## Proteins of whole adult female Nematostella vectensis polyps from a North Carolina population under control conditions (rows 1–208 of 834)

Nematostella vectensis, the starlet sea anemone, is an estuarine cnidarian found along the Atlantic coast of North America. Its populations differ in the temperature and salinity they are exposed to. Its venom is dominated by the small neurotoxin Nv1, made in ectodermal gland cells. Here, whole female polyps from a North Carolina population were kept at 20 °C in 15‰ artificial seawater in the dark for 24 h as the unstressed reference for a combined heat, salinity and UV stress experiment, then frozen and lysed in urea.

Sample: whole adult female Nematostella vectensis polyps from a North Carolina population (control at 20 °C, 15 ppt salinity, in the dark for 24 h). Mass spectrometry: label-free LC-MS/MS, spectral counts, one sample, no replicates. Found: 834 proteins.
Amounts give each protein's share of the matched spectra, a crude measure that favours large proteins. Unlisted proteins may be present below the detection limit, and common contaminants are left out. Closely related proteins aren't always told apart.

| rank | gene | name | abundance (%) |
| --- | --- | --- | --- |
| 1 | NEMVEDRAFT_v1g205229 | Vitellogenin | 1.4 |
| 2 | NEMVEDRAFT_v1g165235 | Spectrin beta chain | 1.4 |
| 3 | NEMVEDRAFT_v1g239614 | Calponin-homology (CH) domain-containing protein | 1.2 |
| 4 | NEMVEDRAFT_v1g169611 | Actin | 1.1 |
| 5 | NEMVEDRAFT_v1g60683 | Myosin motor domain-containing protein | 0.94 |
| 6 | NEMVEDRAFT_v1g243450 | Uncharacterized protein | 0.72 |
| 7 | NEMVEDRAFT_v1g163153 | Clathrin heavy chain | 0.65 |
| 8 | NEMVEDRAFT_v1g247943 | FERM domain-containing protein | 0.63 |
| 9 | NEMVEDRAFT_v1g166171 | phosphoenolpyruvate carboxykinase (GTP) | 0.59 |
| 10 | NEMVEDRAFT_v1g206855 | Alpha actinin | 0.57 |
| 11 | NEMVEDRAFT_v1g118540 | Protein disulfide-isomerase | 0.56 |
| 12 | NEMVEDRAFT_v1g159935 | Talin | 0.46 |
| 13 | NEMVEDRAFT_v1g181671 | Histidine kinase/HSP90-like ATPase domain-containing protein | 0.46 |
| 14 | NEMVEDRAFT_v1g93924 | Uncharacterized protein | 0.46 |
| 15 | NEMVEDRAFT_v1g237239 | Tropomyosin | 0.44 |
| 16 | NEMVEDRAFT_v1g167737 | Tubulin beta chain | 0.43 |
| 17 | NEMVEDRAFT_v1g197000 | Arginine kinase | 0.4 |
| 18 | NEMVEDRAFT_v1g162182 | Tr-type G domain-containing protein | 0.4 |
| 19 | NEMVEDRAFT_v1g243058 | Uncharacterized protein | 0.4 |
| 20 | NEMVEDRAFT_v1g238389 | Thypedin | 0.4 |
| 21 | NEMVEDRAFT_v1g210012 | Tropomyosin | 0.37 |
| 22 | NEMVEDRAFT_v1g241316 | Dynein heavy chain, cytoplasmic | 0.35 |
| 23 | NEMVEDRAFT_v1g109978 | Tropomyosin | 0.35 |
| 24 | NEMVEDRAFT_v1g190506 | Major vault protein | 0.35 |
| 25 | NEMVEDRAFT_v1g178640 | Histidine kinase/HSP90-like ATPase domain-containing protein | 0.34 |
| 26 | NEMVEDRAFT_v1g118965 | Histone H4 | 0.34 |
| 27 | NEMVEDRAFT_v1g70058 | Uncharacterized protein | 0.31 |
| 28 | NEMVEDRAFT_v1g245872 | Vinculin | 0.31 |
| 29 | NEMVEDRAFT_v1g244010 | Uncharacterized protein | 0.31 |
| 30 | NEMVEDRAFT_v1g186331 | Sodium/potassium-transporting ATPase subunit alpha | 0.31 |
| 31 | NEMVEDRAFT_v1g182198 | Tubulin alpha chain | 0.31 |
| 32 | NEMVEDRAFT_v1g98829 | Failed axon connections homolog | 0.31 |
| 33 | NEMVEDRAFT_v1g239043 | MAM and LDL-receptor class A domain-containing protein | 0.29 |
| 34 | NEMVEDRAFT_v1g103590 | phosphoenolpyruvate carboxykinase (GTP) | 0.29 |
| 35 | NEMVEDRAFT_v1g229475 | Enolase | 0.29 |
| 36 | NEMVEDRAFT_v1g242423 | VWFA domain-containing protein | 0.28 |
| 37 | NEMVEDRAFT_v1g247841 | Tudor domain-containing protein | 0.28 |
| 38 | NEMVEDRAFT_v1g247215 | Elongation factor 1-alpha | 0.28 |
| 39 | NEMVEDRAFT_v1g240575 | Septin-type G domain-containing protein | 0.28 |
| 40 | NEMVEDRAFT_v1g234225 | Thioredoxin domain-containing protein | 0.28 |
| 41 | NEMVEDRAFT_v1g244812 | Fructose-bisphosphate aldolase | 0.28 |
| 42 | NEMVEDRAFT_v1g233305 | Uncharacterized protein | 0.28 |
| 43 | NEMVEDRAFT_v1g169502 | Glutamate dehydrogenase | 0.27 |
| 44 | NEMVEDRAFT_v1g195315 | Heat shock protein 70 | 0.27 |
| 45 | NEMVEDRAFT_v1g243391 | Gelsolin-like domain-containing protein | 0.25 |
| 46 | NEMVEDRAFT_v1g170348 | Lamin | 0.25 |
| 47 | I0FXI8 | Three-domain arginine kinase | 0.25 |
| 48 | NEMVEDRAFT_v1g175175 | Uncharacterized protein | 0.25 |
| 49 | NEMVEDRAFT_v1g158071 | 40S ribosomal protein S3 | 0.25 |
| 50 | NEMVEDRAFT_v1g153193 | EF-hand domain-containing protein | 0.25 |
| 51 | NEMVEDRAFT_v1g216823 | Endoplasmic reticulum chaperone BIP | 0.25 |
| 52 | NEMVEDRAFT_v1g188859 | Propionyl-CoA carboxylase beta chain, mitochondrial | 0.25 |
| 53 | NEMVEDRAFT_v1g246875 | Alpha-1,4 glucan phosphorylase | 0.24 |
| 54 | NEMVEDRAFT_v1g239788 | EF-hand domain-containing protein | 0.24 |
| 55 | muscle Lim 1.2 | Cysteine and glycine-rich protein | 0.24 |
| 56 | NEMVEDRAFT_v1g218982 | Protein disulfide-isomerase | 0.24 |
| 57 | NEMVEDRAFT_v1g61368 | Calreticulin | 0.24 |
| 58 | NEMVEDRAFT_v1g171935 | Propionyl-CoA carboxylase alpha chain, mitochondrial | 0.24 |
| 59 | NEMVEDRAFT_v1g239170 | Acid phosphatase | 0.24 |
| 60 | NEMVEDRAFT_v1g163628 | Peptidase S9 prolyl oligopeptidase catalytic domain-containing protein | 0.24 |
| 61 | NEMVEDRAFT_v1g246510 | Tudor domain-containing protein | 0.24 |
| 62 | NEMVEDRAFT_v1g239368 | protein disulfide-isomerase | 0.24 |
| 63 | NEMVEDRAFT_v1g178049 | Heat shock protein 60 | 0.24 |
| 64 | NEMVEDRAFT_v1g165473 | 14-3-3 domain-containing protein | 0.24 |
| 65 | NEMVEDRAFT_v1g104509 | 14-3-3 domain-containing protein | 0.22 |
| 66 | NEMVEDRAFT_v1g246748 | Uncharacterized protein | 0.22 |
| 67 | NEMVEDRAFT_v1g200103 | Calponin-homology (CH) domain-containing protein | 0.22 |
| 68 | NEMVEDRAFT_v1g190325 | vesicle-fusing ATPase | 0.22 |
| 69 | NEMVEDRAFT_v1g82641 | Catenin alpha | 0.22 |
| 70 | NEMVEDRAFT_v1g183195 | Staphylococcal nuclease domain-containing protein 1 | 0.22 |
| 71 | NEMVEDRAFT_v1g98802 | C2 domain-containing protein | 0.22 |
| 72 | NEMVEDRAFT_v1g167354 | Uncharacterized protein | 0.21 |
| 73 | NEMVEDRAFT_v1g165346 | CEP250 coiled coil domain-containing protein | 0.21 |
| 74 | NEMVEDRAFT_v1g163008 | EF-hand domain-containing protein | 0.21 |
| 75 | NEMVEDRAFT_v1g242968 | CLIC N-terminal domain-containing protein | 0.21 |
| 76 | NEMVEDRAFT_v1g131227 | EF-hand domain-containing protein | 0.21 |
| 77 | NEMVEDRAFT_v1g173675 | Malic enzyme | 0.21 |
| 78 | NEMVEDRAFT_v1g182068 | Fascin | 0.21 |
| 79 | NEMVEDRAFT_v1g177729 | Gelsolin-like domain-containing protein | 0.21 |
| 80 | NEMVEDRAFT_v1g162370 | Succinate-semialdehyde dehydrogenase | 0.21 |
| 81 | NEMVEDRAFT_v1g234494 | Actin | 0.21 |
| 82 | NEMVEDRAFT_v1g195888 | Annexin | 0.19 |
| 83 | NEMVEDRAFT_v1g163393 | Rab GDP dissociation inhibitor | 0.19 |
| 84 | NEMVEDRAFT_v1g170730 | Alanine--glyoxylate aminotransferase | 0.19 |
| 85 | NEMVEDRAFT_v1g242138 | F-actin-capping protein subunit alpha | 0.19 |
| 86 | NEMVEDRAFT_v1g160634 | EF-hand domain-containing protein | 0.19 |
| 87 | NEMVEDRAFT_v1g234207 | Adenosylhomocysteinase | 0.19 |
| 88 | NEMVEDRAFT_v1g63023 | Uncharacterized protein | 0.19 |
| 89 | NEMVEDRAFT_v1g161158 | Sorting nexin | 0.19 |
| 90 | NEMVEDRAFT_v1g180912 | Chitin-binding type-2 domain-containing protein | 0.19 |
| 91 | NEMVEDRAFT_v1g165941 | Actin-related protein 3 | 0.19 |
| 92 | NEMVEDRAFT_v1g198667 | Uncharacterized protein | 0.19 |
| 93 | NEMVEDRAFT_v1g177611 | EF-hand domain-containing protein | 0.18 |
| 94 | NEMVEDRAFT_v1g247005 | EF-hand domain-containing protein | 0.18 |
| 95 | NEMVEDRAFT_v1g197490 | Uncharacterized protein | 0.18 |
| 96 | NEMVEDRAFT_v1g195152 | 40S ribosomal protein S8 | 0.18 |
| 97 | NEMVEDRAFT_v1g142804 | PurE domain-containing protein | 0.18 |
| 98 | NEMVEDRAFT_v1g85009 | Lethal giant larvae homologue 2 domain-containing protein | 0.18 |
| 99 | NEMVEDRAFT_v1g240852 | Aminopeptidase | 0.18 |
| 100 | NEMVEDRAFT_v1g116416 | Membrane palmitoylated protein 2 | 0.18 |
| 101 | NEMVEDRAFT_v1g196785 | Macrophage mannose receptor 1-like | 0.18 |
| 102 | NEMVEDRAFT_v1g129964 | E1 ubiquitin-activating enzyme | 0.18 |
| 103 | NEMVEDRAFT_v1g189485 | Uncharacterized protein | 0.18 |
| 104 | NEMVEDRAFT_v1g157664 | Pyruvate kinase | 0.18 |
| 105 | NEMVEDRAFT_v1g207976 | Uncharacterized protein | 0.18 |
| 106 | NEMVEDRAFT_v1g236565 | EF-hand domain-containing protein | 0.18 |
| 107 | NEMVEDRAFT_v1g227385 | (S)-3-amino-2-methylpropionate transaminase | 0.18 |
| 108 | NEMVEDRAFT_v1g112567 | Alanine--glyoxylate aminotransferase | 0.16 |
| 109 | NEMVEDRAFT_v1g246966 | H(+)-transporting two-sector ATPase | 0.16 |
| 110 | NEMVEDRAFT_v1g170702 | Rho GDP-dissociation inhibitor 3 | 0.16 |
| 111 | NEMVEDRAFT_v1g236923 | ADF-H domain-containing protein | 0.16 |
| 112 | NEMVEDRAFT_v1g214762 | Chitin-binding type-2 domain-containing protein | 0.16 |
| 113 | NEMVEDRAFT_v1g242155 | UspA domain-containing protein | 0.16 |
| 114 | NEMVEDRAFT_v1g237610 | Large ribosomal subunit protein uL4 C-terminal domain-containing protein | 0.16 |
| 115 | NEMVEDRAFT_v1g201589 | Macro domain-containing protein | 0.16 |
| 116 | NEMVEDRAFT_v1g240969 | ShKT domain-containing protein | 0.16 |
| 117 | NEMVEDRAFT_v1g211305 | Calponin-homology (CH) domain-containing protein | 0.16 |
| 118 | NEMVEDRAFT_v1g79423 | Piwi-like protein 1 | 0.16 |
| 119 | NEMVEDRAFT_v1g245626 | Aldehyde dehydrogenase domain-containing protein | 0.16 |
| 120 | NEMVEDRAFT_v1g248548 | Fibrinogen C-terminal domain-containing protein | 0.16 |
| 121 | NEMVEDRAFT_v1g164461 | Actin-interacting protein 1 | 0.16 |
| 122 | NEMVEDRAFT_v1g39271 | Phospholipase A2-like central domain-containing protein | 0.16 |
| 123 | NEMVEDRAFT_v1g235676 | RNA helicase | 0.16 |
| 124 | NEMVEDRAFT_v1g177644 | methylmalonate-semialdehyde dehydrogenase (CoA acylating) | 0.16 |
| 125 | NEMVEDRAFT_v1g236342 | Xaa-Pro dipeptidase | 0.16 |
| 126 | NEMVEDRAFT_v1g184426 | glutathione transferase | 0.15 |
| 127 | v1g242621 | Small ribosomal subunit protein eS1 | 0.15 |
| 128 | NEMVEDRAFT_v1g230667 | ATP synthase subunit beta | 0.15 |
| 129 | NEMVEDRAFT_v1g243086 | Glyceraldehyde-3-phosphate dehydrogenase | 0.15 |
| 130 | v1g113166 | N.vectensis toxin 1 5 | 0.15 |
| 131 | NEMVEDRAFT_v1g113343 | succinate dehydrogenase | 0.15 |
| 132 | NEMVEDRAFT_v1g246711 | Profilin | 0.15 |
| 133 | NEMVEDRAFT_v1g190290 | DJ-1/PfpI domain-containing protein | 0.15 |
| 134 | NEMVEDRAFT_v1g192646 | Glutathione transferase | 0.15 |
| 135 | NEMVEDRAFT_v1g236165 | alanine transaminase | 0.15 |
| 136 | NEMVEDRAFT_v1g176357 | T-complex protein 1 subunit delta | 0.15 |
| 137 | NEMVEDRAFT_v1g236748 | Uncharacterized protein | 0.15 |
| 138 | NEMVEDRAFT_v1g237354 | T-complex protein 1 subunit gamma | 0.15 |
| 139 | NEMVEDRAFT_v1g242549 | Tight junction protein ZO-1 | 0.15 |
| 140 | NEMVEDRAFT_v1g185681 | Malate dehydrogenase, cytoplasmic | 0.15 |
| 141 | NEMVEDRAFT_v1g99928 | Class II aldolase/adducin N-terminal domain-containing protein | 0.15 |
| 142 | NEMVEDRAFT_v1g172583 | deoxyhypusine synthase | 0.15 |
| 143 | NEMVEDRAFT_v1g134716 | Sorting nexin-2 | 0.15 |
| 144 | NEMVEDRAFT_v1g187372 | Laminin subunit beta-1 | 0.15 |
| 145 | NEMVEDRAFT_v1g240263 | Neurexin-4 | 0.15 |
| 146 | NEMVEDRAFT_v1g177334 | Uncharacterized protein | 0.15 |
| 147 | NEMVEDRAFT_v1g238314 | methylmalonyl-CoA mutase | 0.15 |
| 148 | NEMVEDRAFT_v1g236625 | RNA helicase | 0.15 |
| 149 | NEMVEDRAFT_v1g162659 | Glutathione transferase | 0.15 |
| 150 | NEMVEDRAFT_v1g184098 | Tropomyosin | 0.15 |
| 151 | NEMVEDRAFT_v1g79346 | SH3 domain-containing protein | 0.15 |
| 152 | NEMVEDRAFT_v1g248519 | Malate dehydrogenase | 0.15 |
| 153 | NEMVEDRAFT_v1g181204 | BRO1 domain-containing protein | 0.13 |
| 154 | NEMVEDRAFT_v1g237586 | Peptidyl-prolyl cis-trans isomerase | 0.13 |
| 155 | NEMVEDRAFT_v1g240518 | Neuroglian | 0.13 |
| 156 | NEMVEDRAFT_v1g198315 | thioredoxin-dependent peroxiredoxin | 0.13 |
| 157 | NEMVEDRAFT_v1g236834 | Large ribosomal subunit protein uL18 | 0.13 |
| 158 | NEMVEDRAFT_v1g242530 | Uncharacterized protein | 0.13 |
| 159 | NEMVEDRAFT_v1g113727 | WAP domain-containing protein | 0.13 |
| 160 | NEMVEDRAFT_v1g245614 | Uncharacterized protein | 0.13 |
| 161 | NEMVEDRAFT_v1g124119 | T-complex protein 1 subunit beta | 0.13 |
| 162 | NEMVEDRAFT_v1g140878 | NodB homology domain-containing protein | 0.13 |
| 163 | NEMVEDRAFT_v1g117546 | protein disulfide-isomerase | 0.13 |
| 164 | NEMVEDRAFT_v1g158484 | Gelsolin-like domain-containing protein | 0.13 |
| 165 | NEMVEDRAFT_v1g210724 | Uncharacterized protein | 0.13 |
| 166 | NEMVEDRAFT_v1g236919 | Large ribosomal subunit protein eL6 | 0.13 |
| 167 | NEMVEDRAFT_v1g203298 | Myophilin-like protein | 0.13 |
| 168 | NEMVEDRAFT_v1g207953 | VWFA domain-containing protein | 0.13 |
| 169 | NEMVEDRAFT_v1g160746 | Band 7 domain-containing protein | 0.13 |
| 170 | NEMVEDRAFT_v1g119462 | Laminin subunit gamma-1 | 0.13 |
| 171 | NEMVEDRAFT_v1g230864 | Polyadenylate-binding protein | 0.13 |
| 172 | NEMVEDRAFT_v1g184228 | EF-hand domain-containing protein | 0.13 |
| 173 | NEMVEDRAFT_v1g237718 | Beta-hexosaminidase | 0.13 |
| 174 | NEMVEDRAFT_v1g79604 | Arginine kinase 1 | 0.13 |
| 175 | NEMVEDRAFT_v1g243194 | Glutamate dehydrogenase | 0.13 |
| 176 | NEMVEDRAFT_v1g88915 | Calponin-homology (CH) domain-containing protein | 0.13 |
| 177 | NEMVEDRAFT_v1g175439 | glutamine--fructose-6-phosphate transaminase (isomerizing) | 0.13 |
| 178 | NEMVEDRAFT_v1g175828 | Clathrin light chain | 0.13 |
| 179 | NEMVEDRAFT_v1g178554 | UTP--glucose-1-phosphate uridylyltransferase | 0.13 |
| 180 | NEMVEDRAFT_v1g214299 | LIM zinc-binding domain-containing protein | 0.12 |
| 181 | NEMVEDRAFT_v1g237468 | Small ribosomal subunit protein uS4 | 0.12 |
| 182 | NEMVEDRAFT_v1g179696 | Glutathione transferase | 0.12 |
| 183 | NEMVEDRAFT_v1g82156 | Citrate synthase | 0.12 |
| 184 | NEMVEDRAFT_v1g161196 | Transgelin | 0.12 |
| 185 | NEMVEDRAFT_v1g98719 | Gelsolin-like domain-containing protein | 0.12 |
| 186 | NEMVEDRAFT_v1g205537 | Kazal-like domain-containing protein | 0.12 |
| 187 | NEMVEDRAFT_v1g181421 | Aldehyde dehydrogenase domain-containing protein | 0.12 |
| 188 | NEMVEDRAFT_v1g222121 | Coatomer subunit delta | 0.12 |
| 189 | trypsin A | Trypsin-containing gene product A | 0.12 |
| 190 | NEMVEDRAFT_v1g161560 | Adenylyl cyclase-associated protein | 0.12 |
| 191 | NEMVEDRAFT_v1g4553 | Myosin motor domain-containing protein | 0.12 |
| 192 | NEMVEDRAFT_v1g248489 | Uncharacterized protein | 0.12 |
| 193 | NEMVEDRAFT_v1g190767 | Reticulocalbin-3 | 0.12 |
| 194 | NEMVEDRAFT_v1g245416 | Dolichyl-diphosphooligosaccharide--protein glycosyltransferase subunit 2 | 0.12 |
| 195 | NEMVEDRAFT_v1g211830 | Peroxiredoxin-5 | 0.12 |
| 196 | NEMVEDRAFT_v1g12130 | Coronin | 0.12 |
| 197 | NEMVEDRAFT_v1g241092 | ShKT domain-containing protein | 0.12 |
| 198 | NEMVEDRAFT_v1g204835 | ZP domain-containing protein | 0.12 |
| 199 | NEMVEDRAFT_v1g237453 | Phosphatase PP2A regulatory subunit A/Splicing factor 3B subunit 1-like HEAT repeat domain-containing protein | 0.12 |
| 200 | NEMVEDRAFT_v1g205753 | Isocitrate dehydrogenase | 0.12 |
| 201 | NEMVEDRAFT_v1g189121 | Microtubule-actin cross-linking factor 1 | 0.12 |
| 202 | NEMVEDRAFT_v1g218210 | G domain-containing protein | 0.12 |
| 203 | ldb3 | LIM domain-binding protein 3 | 0.12 |
| 204 | NEMVEDRAFT_v1g167582 | Ras-related protein Rab-1A | 0.12 |
| 205 | NEMVEDRAFT_v1g158170 | C-1-tetrahydrofolate synthase, cytoplasmic | 0.12 |
| 206 | NEMVEDRAFT_v1g162417 | transketolase | 0.12 |
| 207 | NEMVEDRAFT_v1g243062 | Uncharacterized protein | 0.12 |
| 208 | NEMVEDRAFT_v1g208515 | Mannosylglycerate hydrolase MGH1-like glycoside hydrolase domain-containing protein | 0.12 |

Vitellogenin heads the list, as expected for female animals carrying yolk protein. Below it come cytoskeletal and contractile proteins such as spectrin, actin, myosin, alpha-actinin, talin and several tropomyosins, alongside arginine kinase, the invertebrate phosphagen kinase. Values are each protein's share of all spectral counts, not absolute amounts. Spectral counts favour large proteins, so small secreted toxin peptides like Nv1 tend to rank lower than their true abundance.